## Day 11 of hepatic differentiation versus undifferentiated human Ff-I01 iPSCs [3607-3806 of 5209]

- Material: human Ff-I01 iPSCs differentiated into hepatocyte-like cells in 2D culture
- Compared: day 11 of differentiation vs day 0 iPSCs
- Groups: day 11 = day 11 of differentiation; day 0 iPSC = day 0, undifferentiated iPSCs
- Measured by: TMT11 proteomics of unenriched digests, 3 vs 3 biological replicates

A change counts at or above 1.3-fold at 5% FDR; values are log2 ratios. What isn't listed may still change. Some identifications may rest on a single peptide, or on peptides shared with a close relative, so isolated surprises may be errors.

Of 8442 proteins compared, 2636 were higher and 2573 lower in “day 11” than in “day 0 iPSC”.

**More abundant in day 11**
- TOMM7 (Mitochondrial import receptor subunit TOM7 homolog) [Q9P0U1]; +0.9, 3/3 agree
- KCTD21 (BTB/POZ domain-containing protein KCTD21) [E9PMS5]; +0.9, 3/3 agree
- SP3 (Transcription factor Sp3) [H0Y6K5]; +0.9, 3/3 agree
- ROMO1 (Reactive oxygen species modulator 1) [P60602]; +0.9, 3/3 agree
- PRDM10 (PR domain zinc finger protein 10) [Q9NQV6]; +0.9, 3/3 agree
- P3H1 (Prolyl 3-hydroxylase 1) [Q32P28]; +0.9, 3/3 agree
- ST14 (Suppressor of tumorigenicity 14 protein) [Q9Y5Y6]; +0.9, 3/3 agree
- H3F3B (Histone H3) [K7EK07]; +0.9, 3/3 agree
- CENPC (Centromere protein C) [Q03188]; +0.9, 3/3 agree
- ANK3 (Ankyrin-3) [Q12955]; +0.9, 3/3 agree
- TCTN3 (Tectonic-3) [Q6NUS6]; +0.9, 3/3 agree
- COA3 (Cytochrome c oxidase assembly factor 3 homolog, mitochondrial) [Q9Y2R0]; +0.9, 3/3 agree
- TUBB3 (Tubulin beta-3 chain) [Q13509]; +0.9, 3/3 agree
- ATP5ME (ATP synthase F(0) complex subunit e, mitochondrial) [P56385]; +0.9, 3/3 agree
- MPP1 (55 kDa erythrocyte membrane protein) [Q00013]; +0.9, 3/3 agree
- PCNX3 (Pecanex-like protein 3) [Q9H6A9]; +0.9, 3/3 agree
- ATXN1L (Ataxin-1-like) [P0C7T5]; +0.9, 3/3 agree
- TOMM20 (Mitochondrial import receptor subunit TOM20 homolog) [Q15388]; +0.9, 3/3 agree
- GPR108 (Protein GPR108) [M0R1G1]; +0.9, 2/2 agree
- NCOA6 (Nuclear receptor coactivator 6) [Q14686]; +0.9, 3/3 agree
- HELZ (Probable helicase with zinc finger domain) [P42694]; +0.9, 3/3 agree
- COG2 (Conserved oligomeric Golgi complex subunit 2) [Q14746]; +0.9, 3/3 agree
- TMEM33 (Transmembrane protein 33) [P57088]; +0.9, 3/3 agree
- EHBP1L1 (EH domain-binding protein 1-like protein 1) [Q8N3D4]; +0.9, 3/3 agree
- CHD6 (Chromodomain-helicase-DNA-binding protein 6) [Q8TD26]; +0.9, 3/3 agree
- ZDHHC3 (Palmitoyltransferase) [F8W6M3]; +0.9, 2/2 agree
- JAK1 (Tyrosine-protein kinase JAK1) [P23458]; +0.9, 3/3 agree
- PDXDC1 (Pyridoxal-dependent decarboxylase domain-containing protein 1) [Q6P996]; +0.9, 3/3 agree
- POM121C (Nuclear envelope pore membrane protein POM 121C) [A8CG34]; +0.9, 3/3 agree
- RAB35 (Ras-related protein Rab-35) [Q15286]; +0.9, 3/3 agree
- CNIH4 (Protein cornichon homolog 4) [A6NLH6]; +0.9, 3/3 agree
- CHCHD6 (MICOS complex subunit MIC25) [J3QTA6]; +0.9, 3/3 agree
- TUSC3 (Tumor suppressor candidate 3) [D6RDV0]; +0.9, 3/3 agree
- LSS (Lanosterol synthase) [P48449]; +0.9, 3/3 agree
- XXYLT1 (Xyloside xylosyltransferase 1) [Q8NBI6]; +0.9, 3/3 agree
- FKRP (Ribitol 5-phosphate transferase FKRP) [Q9H9S5]; +0.9, 3/3 agree
- CCDC22 (Coiled-coil domain-containing protein 22) [O60826]; +0.9, 3/3 agree
- SOD3 (Extracellular superoxide dismutase [Cu-Zn]) [P08294]; +0.9, 3/3 agree
- HMGN3 (High mobility group nucleosome-binding domain-containing protein 3) [Q15651]; +0.9, 3/3 agree
- GNA12 (Guanine nucleotide-binding protein subunit alpha-12) [Q03113]; +0.9, 3/3 agree
- ZNF845 (Zinc finger protein 845) [Q96IR2]; +0.9, 2/2 agree
- ATL2 (Atlastin-2) [Q8NHH9]; +0.9, 3/3 agree
- TUBB4A (Tubulin beta-4A chain) [P04350]; +0.9, 3/3 agree
- UQCRQ (Cytochrome b-c1 complex subunit 8) [O14949]; +0.9, 3/3 agree
- EPB41L2 (Band 4.1-like protein 2) [O43491]; +0.9, 3/3 agree
- ALG6 (Dolichyl pyrophosphate Man9GlcNAc2 alpha-1,3-glucosyltransferase) [A2A2G4]; +0.9, 3/3 agree
- IKZF4 (Zinc finger protein Eos) [Q9H2S9]; +0.9, 2/2 agree
- USP43 (Ubiquitin carboxyl-terminal hydrolase 43) [Q70EL4]; +0.9, 3/3 agree
- TMED2 (Transmembrane emp24 domain-containing protein 2) [Q15363]; +0.9, 3/3 agree
- SAP18 (Histone deacetylase complex subunit SAP18) [O00422]; +0.9, 3/3 agree
- CHCHD7 (Coiled-coil-helix-coiled-coil-helix domain-containing protein 7) [E5RJ08]; +0.9, 3/3 agree
- BORCS7 (BLOC-1-related complex subunit 7) [Q96B45]; +0.9, 3/3 agree
- LGMN (Legumain) [Q99538]; +0.9, 3/3 agree
- PDIA6 (Protein disulfide-isomerase A6) [Q15084]; +0.9, 3/3 agree
- PTGR1 (Prostaglandin reductase 1) [Q14914]; +0.9, 3/3 agree
- PYGL (Glycogen phosphorylase, liver form) [P06737]; +0.9, 3/3 agree
- AHCTF1 (Protein ELYS) [Q8WYP5]; +0.9, 3/3 agree
- CHPT1 (Cholinephosphotransferase 1) [F8W1B3]; +0.9, 3/3 agree
- PHETA1 (Sesquipedalian-1) [Q8N4B1]; +0.9, 3/3 agree
- CIBAR1 (CBY1-interacting BAR domain-containing protein 1) [A1XBS5]; +0.9, 3/3 agree
- ZBTB1 (Zinc finger and BTB domain-containing protein 1) [Q9Y2K1]; +0.9, 3/3 agree
- GOLGA7 (Golgin subfamily A member 7) [Q7Z5G4]; +0.9, 3/3 agree
- CYP51A1 (Lanosterol 14-alpha demethylase) [Q16850]; +0.9, 3/3 agree
- PDHB (Pyruvate dehydrogenase E1 component subunit beta, mitochondrial) [P11177]; +0.8, 3/3 agree
- LAMTOR5 (Ragulator complex protein LAMTOR5) [O43504]; +0.8, 3/3 agree
- ANOS1 (Anosmin-1) [P23352]; +0.8, 3/3 agree
- SH3BGRL2 (SH3 domain-binding glutamic acid-rich-like protein 2) [Q9UJC5]; +0.8, 3/3 agree
- TM9SF2 (Transmembrane 9 superfamily member 2) [Q99805]; +0.8, 3/3 agree
- ZSCAN25 (Zinc finger and SCAN domain-containing protein 25) [Q6NSZ9]; +0.8, 3/3 agree
- PNPT1 (Polyribonucleotide nucleotidyltransferase 1, mitochondrial) [Q8TCS8]; +0.8, 3/3 agree
- STEAP2 (Metalloreductase STEAP2) [B5MC02]; +0.8, 3/3 agree
- KRIT1 (Krev interaction trapped protein 1) [O00522]; +0.8, 3/3 agree
- POGLUT1 (Protein O-glucosyltransferase 1) [Q8NBL1]; +0.8, 3/3 agree
- MICOS13 (MICOS complex subunit MIC13) [Q5XKP0]; +0.8, 3/3 agree
- NIPSNAP1 (Protein NipSnap homolog 1) [Q9BPW8]; +0.8, 3/3 agree
- ABCB8 (Mitochondrial potassium channel ATP-binding subunit) [Q9NUT2]; +0.8, 3/3 agree
- TMEM129 (E3 ubiquitin-protein ligase TM129) [A0AVI4]; +0.8, 3/3 agree
- VAMP7 (Vesicle-associated membrane protein 7) [P51809]; +0.8, 3/3 agree
- CLCN3 (H(+)/Cl(-) exchange transporter 3) [P51790]; +0.8, 3/3 agree
- COL6A2 (Collagen alpha-2(VI) chain) [P12110]; +0.8, 3/3 agree
- UBE4A (Ubiquitin conjugation factor E4 A) [Q14139]; +0.8, 3/3 agree
- CHPF (Chondroitin sulfate synthase 2) [Q8IZ52]; +0.8, 3/3 agree
- PTPN13 (Tyrosine-protein phosphatase non-receptor type 13) [Q12923]; +0.8, 3/3 agree
- PTPN1 (Tyrosine-protein phosphatase non-receptor type 1) [P18031]; +0.8, 3/3 agree
- NAGLU (Alpha-N-acetylglucosaminidase) [P54802]; +0.8, 3/3 agree
- MVB12B (Multivesicular body subunit 12B) [G8JLL7]; +0.8, 3/3 agree
- HDLBP (Vigilin) [Q00341]; +0.8, 3/3 agree
- PLXNB2 (Plexin-B2) [O15031]; +0.8, 3/3 agree
- SUCLA2 (Succinyl-CoA ligase) [F5GXC8]; +0.8, 3/3 agree
- SELENOM (Selenoprotein M) [Q8WWX9]; +0.8, 3/3 agree
- MPG (DNA-3-methyladenine glycosylase) [P29372]; +0.8, 3/3 agree
- UQCRFS1 (Cytochrome b-c1 complex subunit Rieske, mitochondrial) [P47985]; +0.8, 3/3 agree
- KDELR1 (ER lumen protein-retaining receptor 1) [P24390]; +0.8, 3/3 agree
- GDE1 (Glycerophosphodiester phosphodiesterase 1) [Q9NZC3]; +0.8, 3/3 agree
- CLTA (Clathrin light chain A) [P09496]; +0.8, 3/3 agree
- FSAF1 (40S small subunit processome assembly factor 1) [Q8NDD1]; +0.8, 3/3 agree
- TOMM70 (Mitochondrial import receptor subunit TOM70) [O94826]; +0.8, 3/3 agree
- SYNJ2BP (Synaptojanin-2-binding protein) [P57105]; +0.8, 3/3 agree
- FAM171A2 (Protein FAM171A2) [A8MVW0]; +0.8, 3/3 agree
- ARHGAP23 (Rho GTPase-activating protein 23) [H0YHQ9]; +0.8, 3/3 agree

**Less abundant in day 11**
- VGLL4 (Transcription cofactor vestigial-like protein 4) [E7EWF5]; -0.7, 3/3 agree
- DPP9 (Dipeptidyl peptidase 9) [Q86TI2]; -0.7, 3/3 agree
- NR3C1 (Glucocorticoid receptor) [P04150]; -0.7, 3/3 agree
- CXorf38 (Uncharacterized protein CXorf38) [Q8TB03]; -0.7, 3/3 agree
- KPNA6 (Importin subunit alpha-7) [O60684]; -0.7, 3/3 agree
- DBR1 (Lariat debranching enzyme) [Q9UK59]; -0.7, 3/3 agree
- FGD4 (FYVE, RhoGEF and PH domain-containing protein 4) [F8VWL3]; -0.7, 3/3 agree
- STK24 (Serine/threonine-protein kinase 24) [B4DR80]; -0.7, 3/3 agree
- LANCL2 (LanC-like protein 2) [Q9NS86]; -0.7, 3/3 agree
- RAP1GAP (Rap1 GTPase-activating protein 1) [F2Z357]; -0.7, 3/3 agree
- RPL36 (Large ribosomal subunit protein eL36) [Q9Y3U8]; -0.7, 3/3 agree
- KDM4A (Lysine-specific demethylase 4A) [O75164]; -0.7, 3/3 agree
- GIT1 (ARF GTPase-activating protein GIT1) [Q9Y2X7]; -0.7, 3/3 agree
- PDCD10 (Programmed cell death protein 10) [C9J5C3]; -0.7, 3/3 agree
- YTHDF3 (YTH domain-containing family protein 3) [R4GN55]; -0.7, 3/3 agree
- SNAPC2 (snRNA-activating protein complex subunit 2) [M0QXY9]; -0.7, 3/3 agree
- JADE1 (Protein Jade-1) [Q6IE81]; -0.7, 3/3 agree
- C14orf119 (Uncharacterized protein C14orf119) [Q9NWQ9]; -0.7, 3/3 agree
- METTL16 (RNA N(6)-adenosine-methyltransferase METTL16) [Q86W50]; -0.7, 3/3 agree
- EIF3L (Eukaryotic translation initiation factor 3 subunit L) [B0QY89]; -0.7, 3/3 agree
- DCAF15 (DDB1- and CUL4-associated factor 15) [Q66K64]; -0.7, 3/3 agree
- AMPD2 (AMP deaminase 2) [Q01433]; -0.7, 3/3 agree
- CIAO2A (Cytosolic iron-sulfur assembly component 2A) [Q9H5X1]; -0.7, 3/3 agree
- EDC3 (Enhancer of mRNA-decapping protein 3) [Q96F86]; -0.7, 3/3 agree
- CWF19L1 (CWF19-like protein 1) [Q69YN2]; -0.7, 3/3 agree
- NR2C2AP (Nuclear receptor 2C2-associated protein) [Q86WQ0]; -0.7, 3/3 agree
- PHF6 (PHD finger protein 6) [Q8IWS0]; -0.7, 3/3 agree
- MTREX (Exosome RNA helicase MTR4) [P42285]; -0.7, 3/3 agree
- MSTO1 (Protein misato homolog 1) [Q9BUK6]; -0.7, 3/3 agree
- CYB5R4 (Cytochrome b5 reductase 4) [Q7L1T6]; -0.7, 3/3 agree
- OLFML3 (Olfactomedin-like protein 3) [Q9NRN5]; -0.7, 3/3 agree
- PAFAH1B1 (Platelet-activating factor acetylhydrolase IB subunit beta) [P43034]; -0.7, 3/3 agree
- PIK3C3 (Phosphatidylinositol 3-kinase catalytic subunit type 3) [Q8NEB9]; -0.7, 3/3 agree
- PPP1R7 (Protein phosphatase 1 regulatory subunit 7) [Q15435]; -0.7, 3/3 agree
- SAP30BP (SAP30-binding protein) [J3QQJ0]; -0.7, 3/3 agree
- MRTO4 (mRNA turnover protein 4 homolog) [Q9UKD2]; -0.7, 3/3 agree
- PPP2R5E (Serine/threonine-protein phosphatase 2A 56 kDa regulatory subunit epsilon isoform) [Q16537]; -0.7, 3/3 agree
- CSNK2A1 (Casein kinase II subunit alpha) [E7EU96]; -0.7, 3/3 agree
- HSPA14 (Heat shock 70 kDa protein 14) [Q0VDF9]; -0.7, 3/3 agree
- CDR2L (Cerebellar degeneration-related protein 2-like) [Q86X02]; -0.7, 3/3 agree
- SETDB1 (Histone-lysine N-methyltransferase SETDB1) [Q15047]; -0.7, 3/3 agree
- CSK (Tyrosine-protein kinase CSK) [P41240]; -0.7, 3/3 agree
- ANAPC16 (Anaphase-promoting complex subunit 16) [Q96DE5]; -0.7, 3/3 agree
- GON7 (EKC/KEOPS complex subunit GON7) [Q9BXV9]; -0.7, 3/3 agree
- CEP164 (Centrosomal protein of 164 kDa) [Q9UPV0]; -0.7, 3/3 agree
- PHPT1 (14 kDa phosphohistidine phosphatase) [Q9NRX4]; -0.7, 3/3 agree
- WDR48 (WD repeat-containing protein 48) [Q8TAF3]; -0.7, 3/3 agree
- NUDT12 (NAD-capped RNA hydrolase NUDT12) [Q9BQG2]; -0.7, 3/3 agree
- PINX1 (PIN2/TERF1-interacting telomerase inhibitor 1) [Q96BK5]; -0.7, 3/3 agree
- GCFC2 (Intron Large complex component GCFC2) [P16383]; -0.7, 3/3 agree
- TRNAU1AP (tRNA selenocysteine 1-associated protein 1) [Q9NX07]; -0.7, 3/3 agree
- MEX3C (RNA-binding E3 ubiquitin-protein ligase MEX3C) [Q5U5Q3]; -0.7, 3/3 agree
- GSK3B (Glycogen synthase kinase-3 beta) [P49841]; -0.7, 3/3 agree
- OCRL (Inositol polyphosphate 5-phosphatase OCRL) [Q01968]; -0.7, 3/3 agree
- CLDN6 (Claudin-6) [P56747]; -0.7, 3/3 agree
- RGL2 (Ral guanine nucleotide dissociation stimulator-like 2) [O15211]; -0.7, 3/3 agree
- KLC1 (Kinesin light chain 1) [G3V5R9]; -0.7, 3/3 agree
- SZRD1 (SUZ RNA-binding domain-containing) [Q7Z422]; -0.7, 3/3 agree
- CNOT4 (CCR4-NOT transcription complex subunit 4) [O95628]; -0.7, 3/3 agree
- RBX1 (E3 ubiquitin-protein ligase RBX1) [P62877]; -0.7, 3/3 agree
- NUP62 (Nuclear pore glycoprotein p62) [P37198]; -0.7, 3/3 agree
- KLF16 (Krueppel-like factor 16) [Q9BXK1]; -0.7, 3/3 agree
- BCL9 (B-cell CLL/lymphoma 9 protein) [O00512]; -0.7, 3/3 agree
- USP14 (Ubiquitin carboxyl-terminal hydrolase 14) [P54578]; -0.7, 3/3 agree
- PPM1J (Protein phosphatase 1J) [Q5JR12]; -0.7, 3/3 agree
- LYPLA1 (Acyl-protein thioesterase 1) [O75608]; -0.7, 3/3 agree
- RBBP7 (Histone-binding protein RBBP7) [Q16576]; -0.7, 3/3 agree
- RABGGTA (Geranylgeranyl transferase type-2 subunit alpha) [Q92696]; -0.7, 3/3 agree
- EIF3H (Eukaryotic translation initiation factor 3 subunit H) [B3KS98]; -0.7, 3/3 agree
- STK3 (Serine/threonine-protein kinase 3) [Q13188]; -0.7, 3/3 agree
- TUBA1C (Tubulin alpha-1C chain) [F5H5D3]; -0.7, 3/3 agree
- AIMP2 (Aminoacyl tRNA synthase complex-interacting multifunctional protein 2) [Q13155]; -0.7, 3/3 agree
- NEK9 (Serine/threonine-protein kinase Nek9) [Q8TD19]; -0.7, 3/3 agree
- HOMER1 (Homer protein homolog 1) [Q86YM7]; -0.7, 3/3 agree
- GPALPP1 (GPALPP motifs-containing protein 1) [Q8IXQ4]; -0.7, 3/3 agree
- MOB2 (MOB kinase activator 2) [Q70IA6]; -0.7, 3/3 agree
- ATG5 (Autophagy protein 5) [Q9H1Y0]; -0.7, 3/3 agree
- TBL3 (Transducin beta-like protein 3) [Q12788]; -0.7, 3/3 agree
- MTO1 (5-taurinomethyluridine-[tRNA] synthase subunit MTO1, mitochondrial) [Q9Y2Z2]; -0.7, 3/3 agree
- LUC7L (Putative RNA-binding protein Luc7-like 1) [Q9NQ29]; -0.7, 3/3 agree
- GGPS1 (Geranylgeranyl pyrophosphate synthase) [O95749]; -0.7, 3/3 agree
- UNC45A (Protein unc-45 homolog A) [Q9H3U1]; -0.7, 3/3 agree
- TRNT1 (CCA tRNA nucleotidyltransferase 1, mitochondrial) [Q96Q11]; -0.7, 3/3 agree
- WASHC2A (WASH complex subunit 2A) [Q641Q2]; -0.7, 3/3 agree
- UBE2M (NEDD8-conjugating enzyme Ubc12) [P61081]; -0.7, 3/3 agree
- RPS15 (40S ribosomal protein S15) [K7EJ78]; -0.7, 3/3 agree
- GSTM3 (Glutathione S-transferase Mu 3) [P21266]; -0.7, 3/3 agree
- ZNF8 (Zinc finger protein 8) [P17098]; -0.7, 3/3 agree
- EIF2S3 (Eukaryotic translation initiation factor 2 subunit 3) [P41091]; -0.7, 3/3 agree
- GRWD1 (Glutamate-rich WD repeat-containing protein 1) [Q9BQ67]; -0.7, 3/3 agree
- RPS12 (Small ribosomal subunit protein eS12) [P25398]; -0.7, 3/3 agree
- ILKAP (Integrin-linked kinase-associated serine/threonine phosphatase 2C) [Q9H0C8]; -0.7, 3/3 agree
- SDC1 (Syndecan-1) [P18827]; -0.7, 3/3 agree
- RPL18 (60S ribosomal protein L18) [J3QQ67]; -0.7, 3/3 agree
- CUL2 (Cullin-2) [Q13617]; -0.7, 3/3 agree
- CHMP3 (Charged multivesicular body protein 3) [Q9Y3E7]; -0.7, 3/3 agree
- TBCEL (Tubulin-specific chaperone cofactor E-like protein) [Q5QJ74]; -0.7, 3/3 agree
- LARP1 (La-related protein 1) [Q6PKG0]; -0.7, 3/3 agree
- STMN2 (Stathmin) [E5RGX5]; -0.7, 3/3 agree
- ABCF2 (ATP-binding cassette sub-family F member 2) [Q9UG63]; -0.7, 3/3 agree